## XYL2 (Putative alpha-xylosidase 2) in Arabidopsis thaliana

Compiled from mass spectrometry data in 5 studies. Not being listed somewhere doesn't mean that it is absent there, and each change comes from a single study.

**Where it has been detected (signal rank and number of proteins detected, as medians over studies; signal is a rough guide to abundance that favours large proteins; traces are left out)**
* root; rank 2700 of 7800 (2 studies, 240 to 5100)
* whole plant; rank 3700 of 10000 (1 study)

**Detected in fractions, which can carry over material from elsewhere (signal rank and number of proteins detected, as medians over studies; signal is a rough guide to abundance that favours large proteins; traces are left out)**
* leaf, soluble fraction; rank 100 of 790 (1 study)
* rosette, apoplast; rank 140 of 780 (1 study)